**MTCH2 Mitochondrial carrier 2, Felis catus**

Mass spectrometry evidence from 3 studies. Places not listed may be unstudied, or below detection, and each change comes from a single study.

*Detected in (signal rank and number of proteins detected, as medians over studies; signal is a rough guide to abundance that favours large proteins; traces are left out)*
  oocytes	#680 of 3200 (1 study)
  skeletal muscle	#680 of 2100 (1 study)
  renal medulla	#980 of 2400 (1 study)
  renal cortex	#1300 of 2600 (1 study)